**Unstimulated phosphoproteome of mouse 3T3-L1 adipocytes after antimycin A (1 to 162 of 325)**

Differentiated mouse 3T3-L1 adipocytes were exposed for 2 hours to antimycin A, a mitochondrial complex III inhibitor that disrupts respiration and induces insulin resistance. They were compared without acute insulin against untreated control adipocytes. Phosphopeptides were enriched before mass spectrometry.

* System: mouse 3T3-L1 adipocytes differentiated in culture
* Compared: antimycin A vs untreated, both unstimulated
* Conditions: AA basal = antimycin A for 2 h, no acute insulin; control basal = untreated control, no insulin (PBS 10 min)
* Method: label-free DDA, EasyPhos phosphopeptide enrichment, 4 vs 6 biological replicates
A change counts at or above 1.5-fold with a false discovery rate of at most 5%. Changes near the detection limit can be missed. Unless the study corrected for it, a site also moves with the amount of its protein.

Of 16067 phosphorylation sites tested, 224 were higher and 101 lower in “AA basal” than in “control basal”.

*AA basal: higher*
{"gene": "Mcm2", "residue": "S11", "accession": "P97310", "protein name": "DNA replication licensing factor MCM2", "fold": "81-fold", "same direction in": "3/3"}
{"gene": "Nup214", "residue": "S1365", "accession": "Q80U93", "protein name": "Nuclear pore complex protein Nup214", "fold": "47-fold", "same direction in": "4/4"}
{"gene": "Tmem106b", "residue": "S4", "accession": "Q80X71", "protein name": "Transmembrane protein 106B", "fold": "45-fold", "same direction in": "4/4"}
{"gene": "Yap1", "residue": "S367", "accession": "P46938", "protein name": "Transcriptional coactivator YAP1", "fold": "24-fold", "same direction in": "4/4"}
{"gene": "Rragc", "residue": "S381", "accession": "Q99K70", "protein name": "Ras-related GTP-binding protein C", "fold": "23-fold", "same direction in": "4/4"}
{"gene": "Arfip1", "residue": "S39", "accession": "G5E8V9", "protein name": "Arfaptin-1", "fold": "19-fold", "same direction in": "4/4"}
{"gene": "Acaca", "residue": "S1215", "accession": "Q5SWU9", "protein name": "Acetyl-CoA carboxylase 1", "fold": "19-fold", "same direction in": "4/4"}
{"gene": "Sec22b", "residue": "S168", "accession": "O08547", "protein name": "Vesicle-trafficking protein SEC22b", "fold": "18-fold", "same direction in": "4/4"}
{"gene": "Fundc2", "residue": "S5", "accession": "Q9D6K8", "protein name": "FUN14 domain-containing protein 2", "fold": "18-fold", "same direction in": "4/4"}
{"gene": "Errfi1", "residue": "S460", "accession": "Q99JZ7", "protein name": "ERBB receptor feedback inhibitor 1", "fold": "17-fold", "same direction in": "2/2"}
{"gene": "Acbd5", "residue": "S233", "accession": "Q5XG73", "protein name": "Acyl-CoA-binding domain-containing protein 5", "fold": "16-fold", "same direction in": "4/4"}
{"gene": "Vps26b", "residue": "S304", "accession": "Q8C0E2", "protein name": "Vacuolar protein sorting-associated protein 26B", "fold": "15-fold", "same direction in": "4/4"}
{"gene": "Ppp1r7", "residue": "S45 and/or S48", "accession": "Q3UM45", "protein name": "Protein phosphatase 1 regulatory subunit 7", "fold": "14-fold", "same direction in": "4/4"}
{"gene": "Serbp1", "residue": "S63", "accession": "Q9CY58", "protein name": "SERPINE1 mRNA-binding protein 1", "fold": "14-fold", "same direction in": "4/4"}
{"gene": "Gpat3", "residue": "S68", "accession": "Q8C0N2", "protein name": "Glycerol-3-phosphate acyltransferase 3", "fold": "14-fold", "same direction in": "4/4"}
{"gene": "Stx16", "residue": "S41", "accession": "Q8BVI5", "protein name": "Syntaxin-16", "fold": "13-fold", "same direction in": "4/4"}
{"gene": "Tagln2", "residue": "S163", "accession": "Q9WVA4", "protein name": "Transgelin-2", "fold": "13-fold", "same direction in": "4/4"}
{"gene": "Tbc1d5", "residue": "S546", "accession": "Q80XQ2", "protein name": "TBC1 domain family member 5", "fold": "13-fold", "same direction in": "4/4"}
{"gene": "Tom1", "residue": "S405", "accession": "O88746", "protein name": "Target of Myb1 membrane trafficking protein", "fold": "13-fold", "same direction in": "4/4"}
{"gene": "Stim1", "residue": "T504", "accession": "P70302", "protein name": "Stromal interaction molecule 1", "fold": "13-fold", "same direction in": "4/4"}
{"gene": "Pgrmc2", "residue": "S98", "accession": "Q80UU9", "protein name": "Membrane-associated progesterone receptor component 2", "fold": "12-fold", "same direction in": "4/4"}
{"gene": "Golga3", "residue": "S277", "accession": "P55937", "protein name": "Golgin subfamily A member 3", "fold": "12-fold", "same direction in": "4/4"}
{"gene": "Arhgap17", "residue": "S162", "accession": "Q3UIA2", "protein name": "Rho GTPase-activating protein 17", "fold": "12-fold", "same direction in": "3/3"}
{"gene": "Phka1", "residue": "S759", "accession": "P18826", "protein name": "Phosphorylase b kinase regulatory subunit alpha, skeletal muscle isoform", "fold": "12-fold", "same direction in": "4/4"}
{"gene": "Ubap2l", "residue": "T883", "accession": "Q80X50", "protein name": "Ubiquitin-associated protein 2-like", "fold": "12-fold", "same direction in": "4/4"}
{"gene": "Ahnak", "residue": "S2438", "accession": "E9Q616", "protein name": "AHNAK nucleoprotein", "fold": "11-fold", "same direction in": "4/4"}
{"gene": "Vps13c", "residue": "S736", "accession": "Q8BX70", "protein name": "Intermembrane lipid transfer protein VPS13C", "fold": "11-fold", "same direction in": "4/4"}
{"gene": "Dennd4c", "residue": "S1662", "accession": "A6H8H2", "protein name": "DENN domain-containing protein 4C", "fold": "11-fold", "same direction in": "2/2"}
{"gene": "Iftap", "residue": "S235", "accession": "Q9CQI4", "protein name": "Intraflagellar transport-associated protein", "fold": "9.6-fold", "same direction in": "4/4"}
{"gene": "Tcea1", "residue": "S135", "accession": "P10711", "protein name": "Transcription elongation factor A protein 1", "fold": "9.5-fold", "same direction in": "4/4"}
{"gene": "Tex264", "residue": "S238", "accession": "E9Q137", "protein name": "Testis-expressed protein 264 homolog", "fold": "9.4-fold", "same direction in": "4/4"}
{"gene": "Ahnak", "residue": "S5228", "accession": "E9Q616", "protein name": "AHNAK nucleoprotein", "fold": "8.8-fold", "same direction in": "4/4"}
{"gene": "Stim1", "residue": "S257", "accession": "P70302", "protein name": "Stromal interaction molecule 1", "fold": "8.8-fold", "same direction in": "4/4"}
{"gene": "Acaca", "residue": "T1195", "accession": "Q5SWU9", "protein name": "Acetyl-CoA carboxylase 1", "fold": "8.7-fold", "same direction in": "4/4"}
{"gene": "Crtc2", "residue": "S612", "accession": "Q3U182", "protein name": "CREB-regulated transcription coactivator 2", "fold": "8.6-fold", "same direction in": "4/4"}
{"gene": "Coro7", "residue": "S459", "accession": "Q9D2V7", "protein name": "Coronin-7", "fold": "8.6-fold", "same direction in": "4/4"}
{"gene": "Dennd4c", "residue": "S987", "accession": "A6H8H2", "protein name": "DENN domain-containing protein 4C", "fold": "8.5-fold", "same direction in": "4/4"}
{"gene": "Sh3pxd2a", "residue": "S419", "accession": "O89032", "protein name": "SH3 and PX domain-containing protein 2A", "fold": "8.4-fold", "same direction in": "4/4"}
{"gene": "Golga2", "residue": "S123", "accession": "Q921M4", "protein name": "Golgin subfamily A member 2", "fold": "8.4-fold", "same direction in": "2/2"}
{"gene": "Golga3", "residue": "S279", "accession": "P55937", "protein name": "Golgin subfamily A member 3", "fold": "8.3-fold", "same direction in": "4/4"}
{"gene": "Osbpl9", "residue": "S326", "accession": "A2A8Z1", "protein name": "Oxysterol-binding protein-related protein 9", "fold": "8.1-fold", "same direction in": "4/4"}
{"gene": "Ahnak", "residue": "S1087", "accession": "E9Q616", "protein name": "AHNAK nucleoprotein", "fold": "8.1-fold", "same direction in": "4/4"}
{"gene": "Slc9a6", "residue": "T667", "accession": "A1L3P4", "protein name": "Sodium/hydrogen exchanger 6", "fold": "8.1-fold", "same direction in": "4/4"}
{"gene": "Armc1", "residue": "T7", "accession": "Q9D7A8", "protein name": "Armadillo repeat-containing protein 1", "fold": "8-fold", "same direction in": "4/4"}
{"gene": "Mtor", "residue": "S1261", "accession": "Q9JLN9", "protein name": "Serine/threonine-protein kinase mTOR", "fold": "8-fold", "same direction in": "4/4"}
{"gene": "Eef2", "residue": "T57 and/or T59", "accession": "P58252", "protein name": "Elongation factor 2", "fold": "8-fold", "same direction in": "4/4"}
{"gene": "Numa1", "residue": "S1835", "accession": "E9Q7G0", "protein name": "Nuclear mitotic apparatus protein 1", "fold": "7.9-fold", "same direction in": "4/4"}
{"gene": "Eps15", "residue": "S798", "accession": "P42567", "protein name": "Epidermal growth factor receptor substrate 15", "fold": "7.8-fold", "same direction in": "4/4"}
{"gene": "Gps1", "residue": "S463", "accession": "Q99LD4", "protein name": "COP9 signalosome complex subunit 1", "fold": "7.6-fold", "same direction in": "3/3"}
{"gene": "Kmt2c", "residue": "S3514", "accession": "Q8BRH4", "protein name": "Histone-lysine N-methyltransferase 2C", "fold": "7.5-fold", "same direction in": "2/2"}
{"gene": "Map4", "residue": "S901", "accession": "P27546", "protein name": "Microtubule-associated protein 4", "fold": "7.3-fold", "same direction in": "4/4"}
{"gene": "Itsn1", "residue": "S623", "accession": "Q9Z0R4", "protein name": "Intersectin-1", "fold": "7.1-fold", "same direction in": "4/4"}
{"gene": "Acacb", "residue": "S1332", "accession": "E9Q4Z2", "protein name": "Acetyl-CoA carboxylase 2", "fold": "7.1-fold", "same direction in": "4/4"}
{"gene": "Eps15l1", "residue": "S375", "accession": "Q60902", "protein name": "Epidermal growth factor receptor substrate 15-like 1", "fold": "6.9-fold", "same direction in": "3/3"}
{"gene": "Osbpl9", "residue": "S329", "accession": "A2A8Z1", "protein name": "Oxysterol-binding protein-related protein 9", "fold": "6.6-fold", "same direction in": "4/4"}
{"gene": "Borcs7", "residue": "S44", "accession": "Q9CRC6", "protein name": "BLOC-1-related complex subunit 7", "fold": "6.6-fold", "same direction in": "4/4"}
{"gene": "Trak1", "residue": "S202", "accession": "Q6PD31", "protein name": "Trafficking kinesin-binding protein 1", "fold": "6.5-fold", "same direction in": "4/4"}
{"gene": "Dmxl2", "residue": "S1152", "accession": "Q8BPN8", "protein name": "DmX-like protein 2", "fold": "6.5-fold", "same direction in": "4/4"}
{"gene": "Bet1l", "residue": "S9", "accession": "O35153", "protein name": "BET1-like protein", "fold": "6.5-fold", "same direction in": "3/3"}
{"gene": "Arhgap35", "residue": "S773", "accession": "Q91YM2", "protein name": "Rho GTPase-activating protein 35", "fold": "6.5-fold", "same direction in": "4/4"}
{"gene": "Epb41l1", "residue": "S510", "accession": "Q9Z2H5", "protein name": "Band 4.1-like protein 1", "fold": "6.3-fold", "same direction in": "4/4"}
{"gene": "Stim1", "residue": "S521", "accession": "P70302", "protein name": "Stromal interaction molecule 1", "fold": "6.3-fold", "same direction in": "4/4"}
{"gene": "Stim1", "residue": "S519", "accession": "P70302", "protein name": "Stromal interaction molecule 1", "fold": "6.2-fold", "same direction in": "4/4"}
{"gene": "Kif5b", "residue": "S945", "accession": "Q61768", "protein name": "Kinesin-1 heavy chain", "fold": "6.2-fold", "same direction in": "4/4"}
{"gene": "Cdkn2aip", "residue": "S319", "accession": "Q8BI72", "protein name": "CDKN2A-interacting protein", "fold": "5.7-fold", "same direction in": "4/4"}
{"gene": "Tnks1bp1", "residue": "S869", "accession": "P58871", "protein name": "182 kDa tankyrase-1-binding protein", "fold": "5.6-fold", "same direction in": "4/4"}
{"gene": "Fcho2", "residue": "S516", "accession": "Q3UQN2", "protein name": "F-BAR domain only protein 2", "fold": "5.6-fold", "same direction in": "4/4"}
{"gene": "Ahnak", "residue": "S4648", "accession": "E9Q616", "protein name": "AHNAK nucleoprotein", "fold": "5.6-fold", "same direction in": "4/4"}
{"gene": "Slc9a6", "residue": "S658", "accession": "A1L3P4", "protein name": "Sodium/hydrogen exchanger 6", "fold": "5.5-fold", "same direction in": "4/4"}
{"gene": "Osbp", "residue": "S384", "accession": "Q3B7Z2", "protein name": "Oxysterol-binding protein 1", "fold": "5.3-fold", "same direction in": "4/4"}
{"gene": "Larp4b", "residue": "S41", "accession": "Q6A0A2", "protein name": "La-related protein 4B", "fold": "5.3-fold", "same direction in": "4/4"}
{"gene": "FAM120A", "residue": "S415", "accession": "Q6A0A9", "protein name": "Constitutive coactivator of PPAR-gamma-like protein 1", "fold": "5.3-fold", "same direction in": "3/3"}
{"gene": "Snx2", "residue": "S119", "accession": "Q9CWK8", "protein name": "Sorting nexin-2", "fold": "5.2-fold", "same direction in": "4/4"}
{"gene": "Ehbp1l1", "residue": "S1383", "accession": "Q99MS7", "protein name": "EH domain-binding protein 1-like protein 1", "fold": "5-fold", "same direction in": "4/4"}
{"gene": "Tab3", "residue": "S103", "accession": "Q571K4", "protein name": "TGF-beta-activated kinase 1 and MAP3K7-binding protein 3", "fold": "4.9-fold", "same direction in": "4/4"}
{"gene": "Vim", "residue": "S29", "accession": "P20152", "protein name": "Vimentin", "fold": "4.8-fold", "same direction in": "4/4"}
{"gene": "Rc3h2", "residue": "T982", "accession": "P0C090", "protein name": "Roquin-2", "fold": "4.6-fold", "same direction in": "4/4"}
{"gene": "Btf3l4", "residue": "S109", "accession": "Q9CQH7", "protein name": "Transcription factor BTF3 homolog 4", "fold": "4.6-fold", "same direction in": "3/3"}
{"gene": "Wdr24", "residue": "S496", "accession": "Q8CFJ9", "protein name": "GATOR2 complex protein WDR24", "fold": "4.6-fold", "same direction in": "3/3"}
{"gene": "Abl2", "residue": "S822", "accession": "Q4JIM5", "protein name": "Tyrosine-protein kinase ABL2", "fold": "4.6-fold", "same direction in": "4/4"}
{"gene": "Ranbp2", "residue": "S1101", "accession": "Q9ERU9", "protein name": "E3 SUMO-protein ligase RanBP2", "fold": "4.4-fold", "same direction in": "4/4"}

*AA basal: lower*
{"gene": "Larp1", "residue": "T759", "accession": "Q6ZQ58", "protein name": "La-related protein 1", "fold": "10-fold", "same direction in": "2/2"}
{"gene": "Akt2", "residue": "S458", "accession": "Q60823", "protein name": "RAC-beta serine/threonine-protein kinase", "fold": "9.7-fold", "same direction in": "2/2"}
{"gene": "Golga1", "residue": "S47", "accession": "Q9CW79", "protein name": "Golgin subfamily A member 1", "fold": "6.6-fold", "same direction in": "2/2"}
{"gene": "Kat6a", "residue": "S1052", "accession": "Q8BZ21", "protein name": "Histone acetyltransferase KAT6A", "fold": "5.6-fold", "same direction in": "2/2"}
{"gene": "Ube4b", "residue": "S86", "accession": "Q9ES00", "protein name": "Ubiquitin conjugation factor E4 B", "fold": "4.3-fold", "same direction in": "4/4"}
{"gene": "Kif26b", "residue": "T881", "accession": "Q7TNC6", "protein name": "Kinesin-like protein KIF26B", "fold": "4.2-fold", "same direction in": "4/4"}
{"gene": "Larp1", "residue": "T765", "accession": "Q6ZQ58", "protein name": "La-related protein 1", "fold": "4-fold", "same direction in": "4/4"}
{"gene": "Tmem131", "residue": "T1334", "accession": "O70472", "protein name": "Transmembrane protein 131", "fold": "3.8-fold", "same direction in": "3/3"}
{"gene": "Wdr7", "residue": "S935", "accession": "Q920I9", "protein name": "WD repeat-containing protein 7", "fold": "3.4-fold", "same direction in": "3/3"}
{"gene": "Peak1", "residue": "S649", "accession": "Q69Z38", "protein name": "Inactive tyrosine-protein kinase PEAK1", "fold": "3.4-fold", "same direction in": "3/3"}
{"gene": "Hnrnpm", "residue": "S617", "accession": "Q9D0E1", "protein name": "Heterogeneous nuclear ribonucleoprotein M", "fold": "2.9-fold", "same direction in": "4/4"}
{"gene": "Pdzd2", "residue": "S923", "accession": "E9Q1M1", "protein name": "PDZ domain-containing protein 2", "fold": "2.9-fold", "same direction in": "4/4"}
{"gene": "Spen", "residue": "T1234", "accession": "Q62504", "protein name": "Msx2-interacting protein", "fold": "2.8-fold", "same direction in": "4/4"}
{"gene": "Lyst", "residue": "S2160", "accession": "P97412", "protein name": "Lysosomal-trafficking regulator", "fold": "2.7-fold", "same direction in": "3/3"}
{"gene": "H1-2", "residue": "S104", "accession": "P15864", "protein name": "Histone H1.2", "fold": "2.6-fold", "same direction in": "4/4"}
{"gene": "Eef2k", "residue": "S469", "accession": "O08796", "protein name": "Eukaryotic elongation factor 2 kinase", "fold": "2.6-fold", "same direction in": "4/4"}
{"gene": "Eps15l1", "residue": "S253", "accession": "Q60902", "protein name": "Epidermal growth factor receptor substrate 15-like 1", "fold": "2.6-fold", "same direction in": "3/3"}
{"gene": "Tjp2", "residue": "S988", "accession": "Q9Z0U1", "protein name": "Tight junction protein 2", "fold": "2.5-fold", "same direction in": "2/2"}
{"gene": "Irs2", "residue": "S362", "accession": "P81122", "protein name": "Insulin receptor substrate 2", "fold": "2.5-fold", "same direction in": "2/2"}
{"gene": "Rb1cc1", "residue": "S1366", "accession": "Q9ESK9", "protein name": "RB1-inducible coiled-coil protein 1", "fold": "2.5-fold", "same direction in": "4/4"}
{"gene": "Raph1", "residue": "S850", "accession": "F2Z3U3", "protein name": "Ras association (RalGDS/AF-6) and pleckstrin homology domains 1", "fold": "2.5-fold", "same direction in": "4/4"}
{"gene": "H1-0", "residue": "S92", "accession": "P10922", "protein name": "Histone H1.0", "fold": "2.4-fold", "same direction in": "4/4"}
{"gene": "Mast3", "residue": "S1289", "accession": "Q3U214", "protein name": "Microtubule-associated serine/threonine-protein kinase 3", "fold": "2.4-fold", "same direction in": "4/4"}
{"gene": "Nfia", "residue": "S281", "accession": "Q02780", "protein name": "Nuclear factor 1 A-type", "fold": "2.4-fold", "same direction in": "2/2"}
{"gene": "Myh10", "residue": "S1952", "accession": "Q61879", "protein name": "Myosin-10", "fold": "2.4-fold", "same direction in": "4/4"}
{"gene": "Fhip1b", "residue": "S510", "accession": "Q3U2I3", "protein name": "FHF complex subunit HOOK-interacting protein 1B", "fold": "2.3-fold", "same direction in": "4/4"}
{"gene": "Tbc1d4", "residue": "S577", "accession": "Q8BYJ6", "protein name": "TBC1 domain family member 4", "fold": "2.3-fold", "same direction in": "3/3"}
{"gene": "Mast2", "residue": "S1194", "accession": "Q60592", "protein name": "Microtubule-associated serine/threonine-protein kinase 2", "fold": "2.3-fold", "same direction in": "3/3"}
{"gene": "Arfgap2", "residue": "S431", "accession": "Q99K28", "protein name": "ADP-ribosylation factor GTPase-activating protein 2", "fold": "2.3-fold", "same direction in": "4/4"}
{"gene": "Ptpn12", "residue": "S448", "accession": "P35831", "protein name": "Tyrosine-protein phosphatase non-receptor type 12", "fold": "2.3-fold", "same direction in": "4/4"}
{"gene": "Tbc1d4", "residue": "S348", "accession": "Q8BYJ6", "protein name": "TBC1 domain family member 4", "fold": "2.3-fold", "same direction in": "4/4"}
{"gene": "Speg", "residue": "S2042", "accession": "Q62407", "protein name": "Striated muscle-specific serine/threonine-protein kinase", "fold": "2.3-fold", "same direction in": "4/4"}
{"gene": "Tns2", "residue": "T1007", "accession": "Q8CGB6", "protein name": "Tensin-2", "fold": "2.2-fold", "same direction in": "4/4"}
{"gene": "Tns2", "residue": "T1008", "accession": "Q8CGB6", "protein name": "Tensin-2", "fold": "2.2-fold", "same direction in": "4/4"}
{"gene": "Acad9", "residue": "S478", "accession": "Q8JZN5", "protein name": "Complex I assembly factor ACAD9, mitochondrial", "fold": "2.2-fold", "same direction in": "4/4"}
{"gene": "Tex2", "residue": "S195", "accession": "Q6ZPJ0", "protein name": "Testis-expressed protein 2", "fold": "2.2-fold", "same direction in": "4/4"}
{"gene": "Patl1", "residue": "S184", "accession": "Q3TC46", "protein name": "Protein PAT1 homolog 1", "fold": "2.2-fold", "same direction in": "4/4"}
{"gene": "Wfs1", "residue": "S32", "accession": "P56695", "protein name": "Wolframin", "fold": "2.2-fold", "same direction in": "3/3"}
{"gene": "Dock7", "residue": "S888", "accession": "Q8R1A4", "protein name": "Dedicator of cytokinesis protein 7", "fold": "2.2-fold", "same direction in": "4/4"}
{"gene": "Patl1", "residue": "S179", "accession": "Q3TC46", "protein name": "Protein PAT1 homolog 1", "fold": "2.2-fold", "same direction in": "4/4"}
{"gene": "Gys1", "residue": "Y636", "accession": "Q9Z1E4", "protein name": "Glycogen [starch] synthase, muscle", "fold": "2.1-fold", "same direction in": "4/4"}
{"gene": "Runx1", "residue": "S212", "accession": "Q03347", "protein name": "Runt-related transcription factor 1", "fold": "2.1-fold", "same direction in": "4/4"}
{"gene": "Pikfyve", "residue": "S23", "accession": "Q9Z1T6", "protein name": "1-phosphatidylinositol 3-phosphate 5-kinase", "fold": "2.1-fold", "same direction in": "3/3"}
{"gene": "Anks1a", "residue": "S903", "accession": "P59672", "protein name": "Ankyrin repeat and SAM domain-containing protein 1A", "fold": "2.1-fold", "same direction in": "4/4"}
{"gene": "Epb41l2", "residue": "S86", "accession": "O70318", "protein name": "Band 4.1-like protein 2", "fold": "2.1-fold", "same direction in": "4/4"}
{"gene": "Tbc1d4", "residue": "S598", "accession": "Q8BYJ6", "protein name": "TBC1 domain family member 4", "fold": "2-fold", "same direction in": "4/4"}
{"gene": "Mast2", "residue": "S1367", "accession": "Q60592", "protein name": "Microtubule-associated serine/threonine-protein kinase 2", "fold": "2-fold", "same direction in": "4/4"}
{"gene": "Plin1", "residue": "S433", "accession": "Q8CGN5", "protein name": "Perilipin-1", "fold": "2-fold", "same direction in": "4/4"}
{"gene": "Asap1", "residue": "S1059", "accession": "Q9QWY8", "protein name": "Arf-GAP with SH3 domain, ANK repeat and PH domain-containing protein 1", "fold": "2-fold", "same direction in": "4/4"}
{"gene": "Dvl3", "residue": "S48", "accession": "Q61062", "protein name": "Segment polarity protein dishevelled homolog DVL-3", "fold": "2-fold", "same direction in": "4/4"}
{"gene": "Lyst", "residue": "S216", "accession": "P97412", "protein name": "Lysosomal-trafficking regulator", "fold": "2-fold", "same direction in": "4/4"}
{"gene": "Alkbh5", "residue": "S372", "accession": "Q3TSG4", "protein name": "RNA demethylase ALKBH5", "fold": "2-fold", "same direction in": "4/4"}
{"gene": "Nav1", "residue": "S810", "accession": "Q8CH77", "protein name": "Neuron navigator 1", "fold": "2-fold", "same direction in": "4/4"}
{"gene": "Tex2", "residue": "S221", "accession": "Q6ZPJ0", "protein name": "Testis-expressed protein 2", "fold": "2-fold", "same direction in": "4/4"}
{"gene": "Trpm7", "residue": "S1300", "accession": "Q923J1", "protein name": "Transient receptor potential cation channel subfamily M member 7", "fold": "2-fold", "same direction in": "4/4"}
{"gene": "Nf1", "residue": "S2545", "accession": "Q04690", "protein name": "Neurofibromin", "fold": "1.9-fold", "same direction in": "4/4"}
{"gene": "Arfgef2", "residue": "S1518", "accession": "A2A5R2", "protein name": "Brefeldin A-inhibited guanine nucleotide-exchange protein 2", "fold": "1.9-fold", "same direction in": "4/4"}
{"gene": "Dock5", "residue": "S1832", "accession": "B2RY04", "protein name": "Dedicator of cytokinesis protein 5", "fold": "1.9-fold", "same direction in": "4/4"}
{"gene": "Hycc1", "residue": "S453", "accession": "Q6P9N1", "protein name": "Hyccin", "fold": "1.9-fold", "same direction in": "4/4"}
{"gene": "Eif3b", "residue": "S88", "accession": "Q8JZQ9", "protein name": "Eukaryotic translation initiation factor 3 subunit B", "fold": "1.9-fold", "same direction in": "4/4"}
{"gene": "Itpr1", "residue": "S1588", "accession": "P11881", "protein name": "Inositol 1,4,5-trisphosphate-gated calcium channel ITPR1", "fold": "1.9-fold", "same direction in": "4/4"}
{"gene": "Eif4g1", "residue": "S1081", "accession": "Q6NZJ6", "protein name": "Eukaryotic translation initiation factor 4 gamma 1", "fold": "1.9-fold", "same direction in": "4/4"}
{"gene": "Cdk16", "residue": "S119", "accession": "Q04735", "protein name": "Cyclin-dependent kinase 16", "fold": "1.9-fold", "same direction in": "4/4"}
{"gene": "Mvb12a", "residue": "S168", "accession": "Q78HU3", "protein name": "Multivesicular body subunit 12A", "fold": "1.9-fold", "same direction in": "4/4"}
{"gene": "Cbx8", "residue": "S284", "accession": "Q9QXV1", "protein name": "Chromobox protein homolog 8", "fold": "1.9-fold", "same direction in": "3/3"}
{"gene": "Iqsec1", "residue": "S179", "accession": "Q8R0S2", "protein name": "IQ motif and SEC7 domain-containing protein 1", "fold": "1.9-fold", "same direction in": "4/4"}
{"gene": "Trim47", "residue": "S591", "accession": "Q8C0E3", "protein name": "E3 ubiquitin-protein ligase TRIM47", "fold": "1.9-fold", "same direction in": "4/4"}
{"gene": "Deptor", "residue": "S244", "accession": "Q570Y9", "protein name": "DEP domain-containing mTOR-interacting protein", "fold": "1.8-fold", "same direction in": "4/4"}
{"gene": "Plekha6", "residue": "S967", "accession": "Q7TQG1", "protein name": "Pleckstrin homology domain-containing family A member 6", "fold": "1.8-fold", "same direction in": "4/4"}
{"gene": "Elavl1", "residue": "S202", "accession": "P70372", "protein name": "ELAV-like protein 1", "fold": "1.8-fold", "same direction in": "4/4"}
{"gene": "Phf2", "residue": "S622", "accession": "Q9WTU0", "protein name": "Lysine-specific demethylase PHF2", "fold": "1.8-fold", "same direction in": "4/4"}
{"gene": "Ptk2", "residue": "S910", "accession": "P34152", "protein name": "Focal adhesion kinase 1", "fold": "1.8-fold", "same direction in": "4/4"}
{"gene": "Sh3pxd2a", "residue": "S420", "accession": "O89032", "protein name": "SH3 and PX domain-containing protein 2A", "fold": "1.8-fold", "same direction in": "4/4"}
{"gene": "Sorbs1", "residue": "S261", "accession": "Q62417", "protein name": "Sorbin and SH3 domain-containing protein 1", "fold": "1.8-fold", "same direction in": "4/4"}
{"gene": "Eif4g2", "residue": "T507", "accession": "Q62448", "protein name": "Eukaryotic translation initiation factor 4 gamma 2", "fold": "1.8-fold", "same direction in": "4/4"}
{"gene": "Mapk1", "residue": "Y185", "accession": "P63085", "protein name": "Mitogen-activated protein kinase 1", "fold": "1.8-fold", "same direction in": "4/4"}
{"gene": "Pum2", "residue": "S102", "accession": "Q80U58", "protein name": "Pumilio homolog 2", "fold": "1.8-fold", "same direction in": "4/4"}
{"gene": "Ppp2r5a", "residue": "S42", "accession": "Q6PD03", "protein name": "Serine/threonine-protein phosphatase 2A 56 kDa regulatory subunit alpha isoform", "fold": "1.8-fold", "same direction in": "4/4"}
{"gene": "Sorbs1", "residue": "S1201", "accession": "Q62417", "protein name": "Sorbin and SH3 domain-containing protein 1", "fold": "1.8-fold", "same direction in": "4/4"}
{"gene": "Mindy4", "residue": "S143", "accession": "Q3UQI9", "protein name": "Probable ubiquitin carboxyl-terminal hydrolase MINDY-4", "fold": "1.8-fold", "same direction in": "4/4"}
{"gene": "Mff", "residue": "S131", "accession": "Q6PCP5", "protein name": "Mitochondrial fission factor", "fold": "1.7-fold", "same direction in": "4/4"}

Lower sites include Larp1 T759 and T765, a target of mTORC1 signalling, and Akt2 S458. Rragc S381 and the GATOR2 subunit Wdr24 S496 are among the higher sites. The overall pattern of change is partly shared by dexamethasone-treated adipocytes.